# TG 18:3_34:2

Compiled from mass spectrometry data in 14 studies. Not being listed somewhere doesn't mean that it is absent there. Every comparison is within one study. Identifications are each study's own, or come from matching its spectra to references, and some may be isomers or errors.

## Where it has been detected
blood plasma (Homo sapiens) | 4 studies
liver (Mus musculus) | 2 studies
blood plasma (Mus musculus) | 2 studies
blood serum (Homo sapiens) | 1 study
umbilical cord blood plasma (Homo sapiens) | 1 study
A549 cells (Homo sapiens) | 1 study
liver tumor (Mus musculus) | 1 study
white adipose tissue (Myotis lucifugus) | 1 study
liver (Rattus norvegicus) | 1 study

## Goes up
doxycycline vs no doxycycline, luciferase construct — human A549 lung cancer cells with doxycycline-inducible NRF2 shRNA and rescue construct — 1.6x (n=4)
long-chain triglyceride ketogenic diet vs control diet — plasma of mice bearing A375 human melanoma xenografts — 3.3x (n=11)
LCT-MCT ketogenic diet vs control diet — plasma of mice bearing A375 human melanoma xenografts — 2.4x (n=10)
long-chain triglyceride ketogenic diet vs control diet — plasma of mice bearing WM3000 human melanoma xenografts — 5.7x (n=12)
LCT-MCT ketogenic diet vs control diet — plasma of mice bearing WM3000 human melanoma xenografts — 4.6x (n=12)
long-chain triglyceride ketogenic diet vs control diet — plasma of mice bearing WM47 human melanoma xenografts — 1.6x (n=7)
streptozotocin-induced diabetes (16 weeks) vs non-diabetic vehicle — blood plasma of adult male FVB/NJ mice — 3x (n=6)
TLR2 ligand (48 h) vs no ligand, both preloaded with acetylated LDL — bone marrow-derived macrophages from male C57BL/6J mice — 1.6x (n=4)
TLR3 ligand (48 h) vs no ligand, both preloaded with acetylated LDL — bone marrow-derived macrophages from male C57BL/6J mice — 6.8x (n=4)
TLR4 ligand (48 h) vs no ligand, both preloaded with acetylated LDL — bone marrow-derived macrophages from male C57BL/6J mice — 33x (n=4)
TLR7 ligand (48 h) vs no ligand, both preloaded with acetylated LDL — bone marrow-derived macrophages from male C57BL/6J mice — 17x (n=4)
TLR9 ligand (48 h) vs no ligand, both preloaded with acetylated LDL — bone marrow-derived macrophages from male C57BL/6J mice — 2.7x (n=4)
high fat diet vs control diet, both PBS injected — liver of adult male C57BL/6N mice — 3.3x (n=4)

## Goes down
chronic 10% CCl4 vs olive oil control — liver of adult male mice — 1.9x (n=6)
acute 1% CCl4 vs olive oil control — liver of adult male mice — 1.8x (n=6)